Narf (Nuclear prelamin A recognition factor) in Mus musculus

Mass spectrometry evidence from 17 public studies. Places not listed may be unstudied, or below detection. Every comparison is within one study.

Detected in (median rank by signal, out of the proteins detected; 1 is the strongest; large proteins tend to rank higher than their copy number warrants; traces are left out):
bone marrow: rank 2800 of 6200 (1 study)
embryo head: rank 3400 of 7400 (1 study)
B cells: rank 4000 of 7500 (1 study)
Th2 cells: rank 4300 of 7200 (1 study)
IMG microglial cells: rank 4700 of 8100 (1 study)
spleen: rank 4600 of 7500 (3 studies, 3500 to 5100)
podocytes: rank 4900 of 7400 (1 study)
blood progenitor cells: rank 5500 of 8300 (1 study)
liver: rank 5700 of 8300 (2 studies, 5400 to 6000)

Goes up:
splenic CD23+ B cells from mice, purified and stimulated in vitro; TLR9 ligand added vs none, in wild-type B cells stimulated with anti-IgM and anti-CD40: 2.5× (n=4)
splenic CD23+ B cells from mice, purified and stimulated in vitro; TLR9 ligand added vs none, in Rock1 knockout B cells stimulated with anti-IgM and anti-CD40: 2.6× (n=4)
B cells purified from lymph nodes of adult C57BL/6 mice; anti-IgM + anti-CD40 + IL-4 (40 h) vs naive: quantified only in IgM + CD40 + IL-4 (n=3)
B cells purified from lymph nodes of adult C57BL/6 mice; anti-IgM + IL-4 (40 h) vs naive: quantified only in IgM + IL-4 (n=3)
mouse Ba/F3 cells expressing FLT3-ITD with the insertion in the juxtamembrane domain; quizartinib (24 h) vs untreated: 1.7× (n=4)

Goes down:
C2C12 mouse myotubes; T-cadherin siRNA vs control siRNA: 1.6× (n=4)
EpCAM+ colonic epithelial cells sorted from distal colon of C57BL/6 mice; wild-type C. rodentium-attached cells (6 dpi) vs uninfected: 2× (n=3)
EpCAM+ colonic epithelial cells sorted from distal colon of C57BL/6 mice; CRM12 C. rodentium-attached cells (6 dpi) vs uninfected: 2.2× (n=3)
spleen of C57BL/6J mice; 4 weeks vs 1 week of age: 3.3× (n=10)

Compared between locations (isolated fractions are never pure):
mouse neural stem cells; nucleus vs cytosol: 3× lower (n=4)

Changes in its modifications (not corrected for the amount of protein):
S35 phosphorylation (Q9CYQ7): mouse Ba/F3 pro-B cells expressing JAK2; JAK2 V617F vs wild-type JAK2, both untreated: 1.9× higher (n=4)